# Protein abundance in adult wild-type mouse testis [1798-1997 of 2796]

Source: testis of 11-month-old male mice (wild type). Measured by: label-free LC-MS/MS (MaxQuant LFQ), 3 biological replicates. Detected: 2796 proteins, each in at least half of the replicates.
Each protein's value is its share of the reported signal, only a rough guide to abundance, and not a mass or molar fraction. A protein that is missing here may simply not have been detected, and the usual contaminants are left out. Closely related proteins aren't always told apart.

Ehd4: 47 ppm; Bphl: 46 ppm; Gca: 46 ppm; Enoph1: 46 ppm; Pacs1: 46 ppm; Ncstn: 46 ppm; Ift88: 46 ppm; Ndufa6: 46 ppm; Spata6: 46 ppm; Tarbp2: 46 ppm; Atp6v1d: 46 ppm; Spcs2: 46 ppm; Eif2a: 46 ppm; Cab39l: 46 ppm; Tpd52: 46 ppm; Myo6: 46 ppm; Bspry: 45 ppm; Wnk1: 45 ppm; Sf3b6: 45 ppm; Naa11: 45 ppm.
Cfi: 45 ppm; Kifap3: 45 ppm; Gng5: 45 ppm; Macf1: 45 ppm; Atg7: 45 ppm; Xlr: 45 ppm; Mcat: 45 ppm; Mcm7: 45 ppm; Srp68: 45 ppm; Odad4: 45 ppm; Qki: 45 ppm; SPMIP6: 44 ppm; Fam221a: 44 ppm, seen in 2 of 3; Dazl: 44 ppm; Appl2: 44 ppm; Hebp1: 44 ppm; Ap3b1: 44 ppm; H2-D1: 44 ppm; Huwe1: 44 ppm; Smc3: 44 ppm.
Ube2j1: 44 ppm; Ccdc91: 44 ppm; Tmem109: 44 ppm; Slc25a13: 44 ppm; Gsto1: 44 ppm; Eif2b5: 44 ppm; Pdcd10: 44 ppm; Comt: 43 ppm; Ube3a: 43 ppm; Renbp: 43 ppm, seen in 2 of 3; Cd34: 43 ppm; Bcas2: 43 ppm; H2bu2/H2bc26/H2bc21: 43 ppm; Entpd2: 43 ppm; Agpat4: 43 ppm; Acbd3: 43 ppm; Arhgef7: 43 ppm; Pdha1: 43 ppm; Clns1a: 43 ppm; Picalm: 43 ppm.
Mccc2: 43 ppm; Sqor: 43 ppm; Tekt2: 43 ppm; Chn1: 43 ppm; Napg: 43 ppm; Reep6: 43 ppm; Top1: 42 ppm; Soat1: 42 ppm; Sh3gl3: 42 ppm; Igbp1b: 42 ppm; Ccs: 42 ppm; Ncbp2: 42 ppm; Tbc1d21: 42 ppm; Smarcc2: 42 ppm; Gcsh: 42 ppm, seen in 2 of 3; Htatsf1: 42 ppm; Ehd2: 42 ppm; Add3: 42 ppm; Nmt1: 41 ppm; Rabepk: 41 ppm.
Raly: 41 ppm; Blm: 41 ppm, seen in 2 of 3; Pnp: 41 ppm; Srp54: 41 ppm; Arl6: 41 ppm; Baz1a: 41 ppm; Afm: 41 ppm; Naa25: 41 ppm; Srrm1: 41 ppm; Cfap52: 41 ppm; Vbp1: 41 ppm; Mettl26: 41 ppm; Pnn: 41 ppm; Slc27a1: 41 ppm; Clint1: 41 ppm; Ndufa12: 41 ppm; Man2a1: 41 ppm; Stxbp2: 41 ppm; Hspa12a: 40 ppm; Nup155: 40 ppm.
Rrm1: 40 ppm; Mybbp1a: 40 ppm; Sri: 40 ppm; Agpat3: 40 ppm; Cnpy2: 40 ppm; Rpgr: 40 ppm; Stub1: 40 ppm; Hmbs: 40 ppm; Dctn3: 40 ppm; Rcn3: 40 ppm; Parva: 40 ppm; Prcp: 40 ppm; Cpsf2: 40 ppm; Ociad1: 40 ppm; Sparc: 40 ppm; Crk: 39 ppm; Stk24/Stk26/Stk25: 39 ppm; Iftap: 39 ppm; Osbp: 39 ppm; Ssbp1: 39 ppm.
Nup54: 39 ppm; Cltb: 39 ppm; Hspa14: 39 ppm; Lypla2: 39 ppm, seen in 2 of 3; Dnaaf2: 39 ppm; Enah: 39 ppm; Prpf6: 39 ppm; Vamp4: 39 ppm; Ndufs8: 39 ppm; Vps35l: 39 ppm; Coq9: 39 ppm; Ube4a: 39 ppm, seen in 2 of 3; Fetub: 39 ppm; Actrt2: 39 ppm; Wdr26: 39 ppm; Tm9sf4: 39 ppm; Bckdha: 38 ppm; Celf1: 38 ppm; Cpped1: 38 ppm; Son: 38 ppm.
Rangrf: 38 ppm; Map1lc3b: 38 ppm; Znf326: 38 ppm; Appl1: 38 ppm; Dnajc9: 38 ppm; Micos13: 38 ppm; Pigs: 38 ppm; Ptpn1: 38 ppm; Polr2h: 38 ppm; Stoml2: 38 ppm; Ptgds: 38 ppm, seen in 2 of 3; Thyn1: 38 ppm; Pef1: 38 ppm; Pdlim1: 38 ppm; Lpcat3: 37 ppm; Tmed3: 37 ppm; Tsg101: 37 ppm; Fkbp5: 37 ppm; Rbm17: 37 ppm; Arf6: 37 ppm.
Adam3: 37 ppm; Sntb2: 37 ppm; Bpnt2: 37 ppm, seen in 2 of 3; Col6a4: 37 ppm, seen in 2 of 3; Dync1li1: 36 ppm; Mta2: 36 ppm; Stat3: 36 ppm; Dusp3: 36 ppm; Scarb1: 36 ppm; Pde1c: 36 ppm; Prss39: 36 ppm; Mcrip1: 36 ppm, seen in 2 of 3; Sfxn1: 36 ppm; Pdxk: 36 ppm; Dtd2: 36 ppm; Ppp4r2: 36 ppm; Ctnnd1: 36 ppm; Rragc/Rragd: 36 ppm; C4b: 36 ppm; Serpind1: 36 ppm.
Stom: 36 ppm; Fam162a: 36 ppm; Mcm2: 36 ppm; Sf3b4: 36 ppm, seen in 2 of 3; Ndrg3: 35 ppm; Apoh: 35 ppm; Amdhd2: 35 ppm; Efhd1: 35 ppm; Prpf4: 35 ppm; Cyfip1: 35 ppm; Hexb: 35 ppm; Hspa1a/Hspa1b: 35 ppm; Agpat1: 35 ppm; Ppp6c: 35 ppm; Ogfr: 35 ppm; Ptgis: 35 ppm; Fxr2: 35 ppm; Clpb: 35 ppm; Hmga1: 35 ppm; Mcm6: 35 ppm.